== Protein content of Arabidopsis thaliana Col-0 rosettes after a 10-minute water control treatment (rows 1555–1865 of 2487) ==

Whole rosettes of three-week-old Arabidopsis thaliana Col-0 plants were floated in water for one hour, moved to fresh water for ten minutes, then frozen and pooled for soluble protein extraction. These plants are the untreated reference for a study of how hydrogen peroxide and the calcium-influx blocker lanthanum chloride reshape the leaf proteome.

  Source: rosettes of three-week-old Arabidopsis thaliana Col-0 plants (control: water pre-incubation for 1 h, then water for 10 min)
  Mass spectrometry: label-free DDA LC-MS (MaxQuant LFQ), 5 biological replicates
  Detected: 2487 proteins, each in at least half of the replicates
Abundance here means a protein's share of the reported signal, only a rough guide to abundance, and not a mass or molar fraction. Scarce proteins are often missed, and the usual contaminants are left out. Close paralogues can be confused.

1555. HST Shikimate O-hydroxycinnamoyltransferase: 66 ppm
1556. ENODL15 Early nodulin-like protein 15: 66 ppm
1557. RPL38A Large ribosomal subunit protein eL38z/eL38y: 66 ppm
1558. GPP2 (DL)-glycerol-3-phosphatase 2: 66 ppm
1559. ENO1 Enolase 1, chloroplastic: 66 ppm
1560. At1g66070 Eukaryotic translation initiation factor 3 subunit J: 65 ppm
1561. IDH2 Isocitrate dehydrogenase [NAD] regulatory subunit 2, mitochondrial: 65 ppm
1562. SKP1B SKP1-like protein 1B: 65 ppm
1563. P5CSA Delta-1-pyrroline-5-carboxylate synthase A: 65 ppm
1564. GDH2 Glutamate dehydrogenase 2: 65 ppm
1565. HTR2/At5g65350/At1g13370 Histone H3.1: 65 ppm
1566. At1g29350 RNA polymerase II degradation factor-like protein (DUF1296): 65 ppm
1567. DRP2B Dynamin-2B: 65 ppm
1568. XPO1 Protein EXPORTIN 1A: 65 ppm
1569. MSRB2 Peptide methionine sulfoxide reductase B2, chloroplastic: 65 ppm
1570. NAP1;2 Nucleosome assembly protein 1;2: 65 ppm
1571. PU1 Pullulanase 1, chloroplastic: 65 ppm
1572. HSP70-16 Heat shock 70 kDa protein 16: 65 ppm
1573. CNX1 Molybdopterin biosynthesis protein CNX1: 64 ppm
1574. CML27 Probable calcium-binding protein CML27: 64 ppm
1575. FKFBP 6-phosphofructo-2-kinase/fructose-2,6-bisphosphatase: 64 ppm
1576. QPT Nicotinate-nucleotide pyrophosphorylase [carboxylating], chloroplastic: 64 ppm
1577. RFNR2 Ferredoxin--NADP reductase, root isozyme 2, chloroplastic: 64 ppm
1578. ASD1 Alpha-L-arabinofuranosidase 1: 64 ppm
1579. CRK9 Putative cysteine-rich receptor-like protein kinase 9: 64 ppm
1580. At3g16850 Polygalacturonase Clade F 5: 64 ppm
1581. At1g06690 Uncharacterized oxidoreductase At1g06690, chloroplastic: 64 ppm
1582. AT5G62350.1: 64 ppm
1583. WHY3 Single-stranded DNA-binding protein WHY3, chloroplastic: 64 ppm
1584. FLA9 Fasciclin-like arabinogalactan protein 9: 64 ppm
1585. ML3 MD-2-related lipid-recognition protein 3: 63 ppm
1586. RIBA3 Monofunctional riboflavin biosynthesis protein RIBA 3, chloroplastic: 63 ppm
1587. BXL6 Probable beta-D-xylosidase 6: 63 ppm
1588. At5g48960 HAD-superfamily hydrolase, subfamily IG, 5'-nucleotidase: 63 ppm
1589. GLY3 Persulfide dioxygenase ETHE1 homolog, mitochondrial: 63 ppm
1590. At1g08110 Lactoylglutathione lyase: 63 ppm
1591. FAH Fumarylacetoacetase: 62 ppm
1592. U2A' U2 small nuclear ribonucleoprotein A': 62 ppm
1593. AT3G06770 Polygalacturonase Clade F 4: 62 ppm
1594. At3g18860 Transducin family protein / WD-40 repeat family protein: 62 ppm
1595. B''GAMMA/B''BETA Probable serine/threonine protein phosphatase 2A regulatory subunit B''gamma: 62 ppm
1596. TOL9 TOM1-like protein 9: 62 ppm
1597. At1g04850 UBA domain-containing protein: 62 ppm
1598. ANN1 Annexin D1: 61 ppm
1599. DRG3 Developmentally-regulated G-protein 3: 61 ppm
1600. CAS Exportin-2: 61 ppm
1601. UGT79B2 UDP-glycosyltransferase 79B2: 61 ppm
1602. EIF(ISO)4G2 Eukaryotic translation initiation factor isoform 4G-2: 61 ppm
1603. At5g21060 Homoserine dehydrogenase: 61 ppm
1604. BCCP1 Biotin carboxyl carrier protein of acetyl-CoA carboxylase 1, chloroplastic: 61 ppm
1605. PPD6 PsbP domain-containing protein 6, chloroplastic: 61 ppm
1606. DRP1A Phragmoplastin DRP1A: 61 ppm
1607. At5g19140 (thale cress) hypothetical protein: 61 ppm
1608. ARA1 L-arabinokinase: 61 ppm
1609. IGMT4/IGMT1/IGMT2 Indole glucosinolate O-methyltransferase 4: 61 ppm
1610. At2g32600 At2g32600/T26B15.16: 61 ppm
1611. PDK [Pyruvate dehydrogenase (acetyl-transferring)] kinase, mitochondrial: 61 ppm
1612. At1g68590 Small ribosomal subunit protein cS23z: 60 ppm
1613. RGP5 Probable UDP-arabinopyranose mutase 5: 60 ppm
1614. HLB1 Protein HLB1: 60 ppm
1615. SARD4 Protein SAR DEFICIENT 4: 60 ppm
1616. RBSK Ribokinase: 59 ppm
1617. PIP2-1 Aquaporin PIP2-1: 59 ppm
1618. EXLA1 Expansin-like A1: 59 ppm
1619. At3g17940 Aldose 1-epimerase: 59 ppm
1620. At1g67680 Signal recognition particle subunit SRP72: 59 ppm
1621. At1g56110 homolog of nucleolar protein NOP56: 59 ppm
1622. WHY1 Single-stranded DNA-binding protein WHY1, chloroplastic: 59 ppm
1623. At3g53180 nodulin/glutamine synthase-like protein: 59 ppm
1624. At5g38830 Cysteine--tRNA ligase 2, cytoplasmic: 59 ppm
1625. LHCB2.4/LHCB2.1/LHCB2.2 Chlorophyll a-b binding protein 2.4, chloroplastic: 59 ppm
1626. SKP1A SKP1-like protein 1A: 58 ppm
1627. CPA N-carbamoylputrescine amidase: 58 ppm
1628. At2g35450 Uncharacterized protein At2g35450: 58 ppm
1629. HSP70-17 Heat shock 70 kDa protein 17: 58 ppm
1630. At4g36195 Prolyl carboxypeptidase like protein: 58 ppm
1631. CYP74A Allene oxide synthase, chloroplastic: 58 ppm
1632. At1g70570 Anthranilate phosphoribosyltransferase: 58 ppm
1633. AT4G30720.1 PIGMENT DEFECTIVE 327: 58 ppm
1634. CYS1 Cysteine proteinase inhibitor 1: 58 ppm
1635. CYP28 Peptidyl-prolyl cis-trans isomerase CYP28, chloroplastic: 58 ppm
1636. STR2 Thiosulfate/3-mercaptopyruvate sulfurtransferase 2: 58 ppm
1637. CLH1 Chlorophyllase-1: 57 ppm
1638. APS4 ATP sulfurylase 4, chloroplastic: 57 ppm
1639. RPL29 Large ribosomal subunit protein uL29c: 57 ppm
1640. TOL1 TOM1-like protein 1: 57 ppm
1641. ACBP4 Acyl-CoA-binding domain-containing protein 4: 57 ppm
1642. At3g04600 Tryptophan--tRNA ligase, cytoplasmic: 57 ppm
1643. PPD2 PsbP domain-containing protein 2, chloroplastic: 57 ppm
1644. At5g64380 fructose-bisphosphatase: 56 ppm
1645. At1g21350 At1g21350: 56 ppm
1646. NUCL1 Nucleolin 1: 56 ppm
1647. NUDT19 Nudix hydrolase 19, chloroplastic: 56 ppm
1648. PSAF Photosystem I reaction center subunit III, chloroplastic: 56 ppm
1649. At3g60450 Phosphoglycerate mutase family protein: 56 ppm
1650. PPI1 Proton pump-interactor 1: 56 ppm
1651. PSP Phosphoserine phosphatase, chloroplastic: 56 ppm
1652. AT5G49215 Polygalacturonase Clade F 16: 56 ppm
1653. HISN7 Bifunctional phosphatase IMPL2, chloroplastic: 56 ppm
1654. FREE1 Protein FREE1: 56 ppm
1655. At5g22620 Probable 2-carboxy-D-arabinitol-1-phosphatase: 56 ppm
1656. HINT1 Adenylylsulfatase HINT1: 56 ppm
1657. CHLP Geranylgeranyl diphosphate reductase, chloroplastic: 55 ppm
1658. APG GDSL esterase/lipase APG: 55 ppm
1659. ECH2 Enoyl-CoA hydratase 2, peroxisomal: 55 ppm
1660. MES3 Methylesterase 3: 55 ppm
1661. AGD7 ADP-ribosylation factor GTPase-activating protein AGD7: 55 ppm
1662. PTP1 Protein-tyrosine-phosphatase PTP1: 55 ppm
1663. PP2AA2 Serine/threonine-protein phosphatase 2A 65 kDa regulatory subunit A beta isoform: 55 ppm
1664. UGT87A1 UDP-glycosyltransferase 87A1: 55 ppm
1665. At1g71840 Transducin family protein / WD-40 repeat family protein: 55 ppm
1666. AT2G21385 CONSERVED IN THE GREEN LINEAGE AND DIATOMS 11, biogenesis factors required for ATP synthase 3: 55 ppm
1667. PSB28 Photosystem II reaction center PSB28 protein, chloroplastic: 55 ppm
1668. APR3 5'-adenylylsulfate reductase 3, chloroplastic: 55 ppm
1669. TTM3 Triphosphate tunnel metalloenzyme 3: 55 ppm
1670. At1g50380 Prolyl endopeptidase: 55 ppm
1671. At1g04190 tetratricopeptide repeat 3: 55 ppm
1672. ASA2 Anthranilate synthase alpha subunit 2, chloroplastic: 55 ppm
1673. ENODL14 Early nodulin-like protein 14: 55 ppm
1674. MP3 Probable steroid-binding protein 3: 55 ppm
1675. ADF2 Actin-depolymerizing factor 2: 54 ppm
1676. FRO1 NADH dehydrogenase [ubiquinone] iron-sulfur protein 4, mitochondrial: 54 ppm
1677. At1g21500 (thale cress) hypothetical protein: 54 ppm
1678. At1g60420 Probable nucleoredoxin 1: 54 ppm
1679. At5g04710 M18 aspartyl aminopeptidase2: 54 ppm
1680. PURA1 Transcription factor Pur-alpha 1: 54 ppm
1681. At3g17020 AT3g17020/K14A17_14: 54 ppm
1682. At4g29680 Alkaline-phosphatase-like family protein: 54 ppm
1683. COG0212 5-formyltetrahydrofolate cyclo-ligase-like protein COG0212: 54 ppm
1684. At5g44720 (thale cress) hypothetical protein: 53 ppm
1685. QS Quinolinate synthase, chloroplastic: 53 ppm
1686. 4CLL5 Peroxisomal OPC-8:0-CoA ligase 1: 53 ppm
1687. APL3 Glucose-1-phosphate adenylyltransferase large subunit 3, chloroplastic: 53 ppm
1688. RPL13AD Large ribosomal subunit protein uL13w: 53 ppm
1689. At4g33500 Probable protein phosphatase 2C 62: 53 ppm
1690. NTF2A Nuclear transport factor 2A: 53 ppm
1691. THA2 Probable low-specificity L-threonine aldolase 2: 53 ppm
1692. ORP3B/ORP3A Oxysterol-binding protein-related protein 3B: 53 ppm
1693. DEGP8 Protease Do-like 8, chloroplastic: 52 ppm
1694. At5g13850 Nascent polypeptide-associated complex subunit alpha-like protein 3: 52 ppm
1695. LIP1 Lipoyl synthase, mitochondrial: 52 ppm
1696. At5g58110 AT5g58110/k21l19_90: 52 ppm
1697. AT5G10330.2 EMBRYO DEFECTIVE 2196, HISTIDINOL PHOSPHATE AMINOTRANSFERASE 1, HISTIDINE BIOSYNTHESIS 6A, histidinol phosphate aminotransferase 1: 52 ppm
1698. UBP13 Ubiquitin C-terminal hydrolase 13: 52 ppm
1699. At5g45950 GDSL esterase/lipase At5g45950: 52 ppm
1700. NSF Vesicle-fusing ATPase: 52 ppm
1701. AT4G12290.1 Copper Amine Oxidase: 52 ppm
1702. At1g75040 Pathogenesis-related protein 5: 52 ppm
1703. AT5G38520 CHLOROPHYLL DEPHYTYLASE1: 52 ppm
1704. RPL18AC Large ribosomal subunit protein eL20x: 52 ppm
1705. At3g08947 ARM repeat superfamily protein: 52 ppm
1706. At1g24610 (thale cress) hypothetical protein: 52 ppm
1707. At4g03200 Uncharacterized protein At4g03200: 52 ppm
1708. At5g16400 Thioredoxin F2, chloroplastic: 52 ppm
1709. At3g54440 beta-galactosidase: 51 ppm
1710. RIBA2 Monofunctional riboflavin biosynthesis protein RIBA 2, chloroplastic: 51 ppm
1711. PME18 Pectinesterase/pectinesterase inhibitor 18: 51 ppm
1712. DAPB3 Dihydrodipicolinate reductase-like protein CRR1, chloroplastic: 51 ppm
1713. At5g01010 Uncharacterized protein At5g01010: 51 ppm
1714. LKHA4 Leucine aminopeptidase: 51 ppm
1715. AT4G16060.1: 51 ppm
1716. At4g34920 Phosphatidylinositol-specific phospholipase C X domain-containing protein: 51 ppm
1717. DVR Divinyl chlorophyllide a 8-vinyl-reductase, chloroplastic: 51 ppm
1718. At2g22400 Uncharacterized protein At2g22400: 51 ppm
1719. CSP3 Cold shock domain-containing protein 3: 50 ppm
1720. At5g12950 Proline-tRNA ligase (DUF1680): 50 ppm
1721. At3g04480 Diphthine--ammonia ligase: 50 ppm
1722. TS2 Threonine synthase 2, chloroplastic: 50 ppm
1723. RPL35D Large ribosomal subunit protein uL29w: 50 ppm
1724. LSM4 Sm-like protein LSM4: 50 ppm
1725. DRT102 DNA damage-repair/toleration protein DRT102: 50 ppm
1726. EIF4B2 Eukaryotic translation initiation factor 4B2: 50 ppm
1727. At3g46100 Histidine--tRNA ligase, chloroplastic/mitochondrial: 50 ppm
1728. PRMT13 Probable histone-arginine methyltransferase 1.3: 50 ppm
1729. At5g11330 FAD-binding domain-containing protein: 50 ppm
1730. PFK5 ATP-dependent 6-phosphofructokinase 5, chloroplastic: 50 ppm
1731. PAPP5 Serine/threonine-protein phosphatase 5: 50 ppm
1732. MOB1A/MOB1B MOB kinase activator-like 1A: 50 ppm
1733. FATA2 Oleoyl-acyl carrier protein thioesterase 2, chloroplastic: 49 ppm
1734. DDB1A DNA damage-binding protein 1a: 49 ppm
1735. AKR4C10 Aldo-keto reductase family 4 member C10: 49 ppm
1736. FLA7 Fasciclin-like arabinogalactan protein 7: 49 ppm
1737. AGD8 Probable ADP-ribosylation factor GTPase-activating protein AGD8: 49 ppm
1738. ITPK1 Inositol-tetrakisphosphate 1-kinase 1: 49 ppm
1739. At2g29290 Tropinone reductase homolog At2g29290: 49 ppm
1740. BIO2 Biotin synthase, mitochondrial: 49 ppm
1741. rpl23-A Large ribosomal subunit protein uL23cz/uL23cy: 49 ppm
1742. CDI Protein CDI: 48 ppm
1743. MOS11 Protein MODIFIER OF SNC1 11: 48 ppm
1744. PFP-ALPHA2 Pyrophosphate--fructose 6-phosphate 1-phosphotransferase subunit alpha 2: 48 ppm
1745. NQR NADPH:quinone oxidoreductase: 48 ppm
1746. GNAT8 GCN5-related N-acetyltransferase 8: 48 ppm
1747. PSL5 Probable glucan 1,3-alpha-glucosidase: 48 ppm
1748. UGT71C4 Flavonol 3-O-glucosyltransferase UGT71C4: 48 ppm
1749. At1g78820 EP1-like glycoprotein 1: 48 ppm
1750. RPP1A Large ribosomal subunit protein P1w: 48 ppm
1751. PAD2 Proteasome subunit alpha type-7-B: 48 ppm
1752. CCOAOMT1 Caffeoyl-CoA O-methyltransferase 1: 48 ppm
1753. AT5G63620.1 hexenal response 2: 48 ppm
1754. AT1G66520 pigment defective 194: 48 ppm
1755. At3g44620 acid phosphatase: 48 ppm
1756. ALY1 THO complex subunit 4A: 48 ppm
1757. GSTL3 Glutathione S-transferase L3: 48 ppm
1758. At5g39080 Uncharacterized protein: 48 ppm
1759. CAND1 Cullin-associated NEDD8-dissociated protein 1: 48 ppm
1760. AGO4 Protein argonaute 4: 47 ppm
1761. At3g13800 At3g13800: 47 ppm
1762. AK1 Aspartokinase 1, chloroplastic: 47 ppm
1763. At4g19880 Uncharacterized protein At4g19880: 47 ppm
1764. At3g05625 At3g05625: 47 ppm
1765. DDI1 Protein DNA-DAMAGE INDUCIBLE 1: 47 ppm
1766. MCCA Methylcrotonoyl-CoA carboxylase subunit alpha, mitochondrial: 47 ppm
1767. CINV1 Alkaline/neutral invertase CINV1: 47 ppm
1768. ABCI20 ABC transporter I family member 20: 47 ppm
1769. At3g17770 At3g17770: 47 ppm
1770. ECR1 NEDD8-activating enzyme E1 catalytic subunit: 47 ppm
1771. PDS 15-cis-phytoene desaturase, chloroplastic/chromoplastic: 47 ppm
1772. CRRSP55 Cysteine-rich repeat secretory protein 55: 47 ppm
1773. FTRA1 Ferredoxin-thioredoxin reductase subunit A1, chloroplastic: 47 ppm
1774. PIFI Protein POST-ILLUMINATION CHLOROPHYLL FLUORESCENCE INCREASE, chloroplastic: 47 ppm
1775. ABA2 Xanthoxin dehydrogenase: 47 ppm
1776. PANK2 Pantothenate kinase 2: 47 ppm
1777. At2g39670 Radical SAM superfamily protein: 47 ppm
1778. KLCR1 Protein KINESIN LIGHT CHAIN-RELATED 1: 47 ppm
1779. DRP3A Dynamin-related protein 3A: 47 ppm
1780. RHM3 Trifunctional UDP-glucose 4,6-dehydratase/UDP-4-keto-6-deoxy-D-glucose 3,5-epimerase/UDP-4-keto-L-rhamnose-reductase RHM3: 46 ppm
1781. SEC24C Protein transport protein SEC24 C: 46 ppm
1782. At2g47640 Small nuclear ribonucleoprotein Sm D2: 46 ppm
1783. BGAL10 Beta-galactosidase 10: 46 ppm
1784. ACT11 Actin-11: 46 ppm
1785. FKBP19 Peptidyl-prolyl cis-trans isomerase FKBP19, chloroplastic: 46 ppm
1786. At2g47250 Probable pre-mRNA-splicing factor ATP-dependent RNA helicase DEAH3: 46 ppm
1787. UKL4 Uridine kinase-like protein 4: 46 ppm
1788. At1g29660 GDSL esterase/lipase At1g29660: 46 ppm
1789. AT1G49670.1: 46 ppm
1790. At1g51560 CREG-like beta-barrel domain-containing protein: 46 ppm
1791. SS3 Starch synthase 3, chloroplastic/amyloplastic: 46 ppm
1792. BGAL8 Beta-galactosidase 8: 46 ppm
1793. PIP2-7/PIP2-8 Aquaporin PIP2-7: 46 ppm
1794. At3g19010 Fe2OG dioxygenase domain-containing protein: 46 ppm
1795. At2g26340 Expressed protein: 46 ppm
1796. At1g54220 Dihydrolipoyllysine-residue acetyltransferase component 3 of pyruvate dehydrogenase complex, mitochondrial: 45 ppm
1797. At4g08520/At1g60970 Coatomer subunit zeta-3: 45 ppm
1798. At1g78150 (thale cress) hypothetical protein: 45 ppm
1799. At3g03980 NADPH-dependent aldehyde reductase-like protein, chloroplastic: 45 ppm
1800. At1g56000 FAD/NAD(P)-binding oxidoreductase family protein: 45 ppm
1801. TIC62 Protein TIC 62, chloroplastic: 45 ppm
1802. PRP19B Pre-mRNA-processing factor 19 homolog 2: 45 ppm
1803. ELI5 Phenylacetaldehyde synthase: 45 ppm
1804. UGT75B1 UDP-glycosyltransferase 75B1: 45 ppm
1805. At4g05090 Putative 3'(2'),5'-bisphosphate nucleotidase, mitochondrial: 45 ppm
1806. AP2M AP-2 complex subunit mu: 45 ppm
1807. IMPA4 Importin subunit alpha-4: 45 ppm
1808. RPT4A 26S proteasome regulatory subunit 10B homolog A: 45 ppm
1809. FMOGS-OX5 Flavin-containing monooxygenase FMO GS-OX5: 45 ppm
1810. At1g47710 Serpin-ZX: 45 ppm
1811. PHOT1 Phototropin-1: 45 ppm
1812. At3g51000 soluble epoxide hydrolase: 45 ppm
1813. CuAOzeta Amine oxidase [copper-containing] zeta, peroxisomal: 45 ppm
1814. PRMT11 Protein arginine N-methyltransferase 1.1: 45 ppm
1815. CATHB2 Cathepsin B-like protease 2: 44 ppm
1816. CBR2 NADH-cytochrome b5 reductase-like protein: 44 ppm
1817. At2g21530 At2g21530: 44 ppm
1818. CYSD1 Bifunctional L-3-cyanoalanine synthase/cysteine synthase D1: 44 ppm
1819. RPS3C Small ribosomal subunit protein uS3x: 44 ppm
1820. At2g40600 Appr-1-p processing enzyme family protein: 44 ppm
1821. FKBP20-1 Peptidyl-prolyl cis-trans isomerase FKBP20-1: 44 ppm
1822. SCPL42 Serine carboxypeptidase-like 42: 44 ppm
1823. RH22 DEAD-box ATP-dependent RNA helicase 22: 44 ppm
1824. UPP Uracil phosphoribosyltransferase, chloroplastic: 44 ppm
1825. SS2 Starch synthase 2, chloroplastic/amyloplastic: 44 ppm
1826. TYRAAT2 Arogenate dehydrogenase 2, chloroplastic: 44 ppm
1827. INVE Alkaline/neutral invertase E, chloroplastic: 44 ppm
1828. UGT85A2 UDP-glycosyltransferase 85A2: 44 ppm
1829. At5g11340 N-terminal acetyltransferase 50: 44 ppm
1830. GSTL2 Glutathione S-transferase L2, chloroplastic: 43 ppm
1831. At5g02050 At5g02050: 43 ppm
1832. At5g42765 Uncharacterized protein: 43 ppm
1833. CER26 Protein ECERIFERUM 26: 43 ppm
1834. AT3G61820.1: 43 ppm
1835. DJ1D Protein DJ-1 homolog D: 43 ppm
1836. AVP1 Pyrophosphate-energized vacuolar membrane proton pump 1: 43 ppm
1837. ADT2 Arogenate dehydratase/prephenate dehydratase 2, chloroplastic: 43 ppm
1838. At2g44920 Thylakoid lumenal 15 kDa protein 1, chloroplastic: 43 ppm
1839. ACA1 Alpha carbonic anhydrase 1, chloroplastic: 43 ppm
1840. OMR1 Threonine dehydratase biosynthetic, chloroplastic: 43 ppm
1841. PRMT14 Probable histone-arginine methyltransferase 1.4: 43 ppm
1842. At1g43690 Uncharacterized protein At1g43690: 43 ppm
1843. UGT75D1 UDP-glycosyltransferase 75D1: 43 ppm
1844. DABB1 Stress-response A/B barrel domain-containing protein DABB1: 42 ppm
1845. IPS3 Probable inositol 3-phosphate synthase isozyme 3: 42 ppm
1846. PDIL2-3 Protein disulfide-isomerase 2-3: 42 ppm
1847. MRSA2 Peptide methionine sulfoxide reductase A2: 42 ppm
1848. DHAR2 Glutathione S-transferase DHAR2: 42 ppm
1849. HSP70-2/HSP70-18 Heat shock 70 kDa protein 2: 42 ppm
1850. HPD 4-hydroxyphenylpyruvate dioxygenase: 42 ppm
1851. SKD1 Protein SUPPRESSOR OF K(+) TRANSPORT GROWTH DEFECT 1: 41 ppm
1852. IPS2 Inositol-3-phosphate synthase isozyme 2: 41 ppm
1853. At1g55090 Glutamine-dependent NAD(+) synthetase: 41 ppm
1854. AT1G03230.1 secreted aspartic protease 1: 41 ppm
1855. At4g13615 At4g13612: 41 ppm
1856. At1g66680 AR401: 41 ppm
1857. AGD5 ADP-ribosylation factor GTPase-activating protein AGD5: 41 ppm
1858. GGR Heterodimeric geranylgeranyl pyrophosphate synthase small subunit, chloroplastic: 41 ppm
1859. ORRM6 Organelle RRM domain-containing protein 6, chloroplastic: 41 ppm
1860. BGLU40 Beta-glucosidase 40: 41 ppm
1861. At2g25950 PITH domain protein (DUF1000): 41 ppm
1862. At5g13360 Auxin-responsive GH3 family protein: 41 ppm
1863. At2g34160 Uncharacterized protein At2g34160: 41 ppm
1864. At3g21140 Pyridoxamine 5'-phosphate oxidase family protein: 41 ppm
1865. At2g30170 Probable protein phosphatase 2C 26: 41 ppm